== Proteome of human blood CD8+ T cells from Crimean-Congo hemorrhagic fever patients and healthy donors ==

Cytotoxic CD8+ T cells were purified from blood collected from patients with Crimean-Congo hemorrhagic fever during acute infection and at recovery time points, and from healthy uninfected donors. Proteins were labelled with isobaric tandem mass tags for quantification. CD8+ T cells kill virus-infected cells and are a central part of the antiviral response.

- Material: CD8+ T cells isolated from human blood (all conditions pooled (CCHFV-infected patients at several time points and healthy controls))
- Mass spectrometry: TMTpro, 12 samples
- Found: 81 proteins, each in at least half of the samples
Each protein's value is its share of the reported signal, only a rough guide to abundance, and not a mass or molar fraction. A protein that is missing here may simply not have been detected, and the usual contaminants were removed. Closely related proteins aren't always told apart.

VIM [P08670]: 7.6%; H2BC18 [Q5QNW6]: 7.6%; H1-3 [P16402]: 7.2%; MYH9 [P35579]: 5.5%; H4C1 [P62805]: 4.6%; H2AC20 [Q16777]: 3.6%; ENO1 [P06733]: 2.9%; ANXA1 [P04083]: 2.5%; PPIA [P62937]: 2.2%; CFL1 [P23528]: 2%; FLNA [P21333]: 1.9%; GAPDH [P04406]: 1.9%; H3-3A [P84243]: 1.8%; PFN1 [P07737]: 1.8%; TUBB [P07437]: 1.7%; MYL6 [P60660]: 1.7%; TMSB4X [P62328]: 1.5%; S100A4 [P26447]: 1.5%; ATP5F1B [P06576]: 1.5%; TLN1 [Q9Y490]: 1.4%; ANXA6 [P08133]: 1.4%; YWHAZ [P63104]: 1.4%; YWHAB [P31946]: 1.4%; H1-5 [P16401]: 1.4%.
H2BC20P [Q6DN03]: 1.3%; LMNB1 [P20700]: 1.3%; AHNAK [Q09666]: 1.1%; TPI1 [P60174]: 1.1%; LCP1 [P13796]: 1.1%; TUBA1A [Q71U36]: 1%; ATP5F1A [P25705]: 1%; CORO1A [P31146]: 0.99%; TMSB10 [P63313]: 0.96%; TPM4 [P67936]: 0.91%; MACROH2A1 [O75367]: 0.89%; H1-4 [P10412]: 0.88%; MSN [P26038]: 0.84%; MDH2 [P40926]: 0.84%; HSPD1 [P10809]: 0.77%; HMGB1 [P09429]: 0.74%; COX5B [P10606]: 0.73%; ACTG1 [P63261]: 0.65%; HNRNPK [P61978]: 0.64%; CANX [P27824]: 0.61%; H2AC25 [Q7L7L0]: 0.6%; PDIA3 [P30101]: 0.59%; CALM3 [P0DP25]: 0.58%; HSPA5 [P11021]: 0.58%.
ACTN4 [O43707]: 0.58%; EEF2 [P13639]: 0.54%; NCL [P19338]: 0.53%; CLIC1 [O00299]: 0.53%; CAPZA1 [P52907]: 0.48%; YWHAQ [P27348]: 0.45%; PGK1 [P00558]: 0.44%; H3-7 [Q5TEC6]: 0.42%; HSP90B1 [P14625]: 0.42%; HSPE1 [P61604]: 0.4%; SUB1 [P53999]: 0.35%; ALDOA [P04075]: 0.34%; ANXA2P2 [A6NMY6]: 0.33%; ATP5PD [O75947]: 0.33%; PTBP1 [P26599]: 0.33%; EEF1A1 [P68104]: 0.32%; TUBB4B [P68371]: 0.28%; PSME2 [Q9UL46]: 0.27%; SH3BGRL3 [Q9H299]: 0.24%; NPM1 [P06748]: 0.24%; HNRNPH1 [P31943]: 0.23%; TKT [P29401]: 0.21%; HCLS1 [P14317]: 0.21%; MPO [P05164]: 0.19%.
SET [Q01105]: 0.15%; P4HB [P07237]: 0.13%; H2AX [P16104]: 0.12%; TUBA4A [P68366]: 0.12%; TPM3 [P06753]: 0.11%; HMGB2 [P26583]: 0.092%; HNRNPA2B1 [P22626]: 0.09%; CAPNS1 [P04632]: 0.087%; POTEJ [P0CG39]: 0.048%.

The quantified proteome is led by histones, vimentin, non-muscle myosin-9 and other actin-cytoskeleton regulators such as cofilin-1, profilin-1 and thymosin beta-4, together with glycolytic enzymes and ATP synthase subunits. Values are shares of the total protein signal, not absolute amounts. The replicates include repeated samples from the same patients at different time points, so they are not all independent individuals.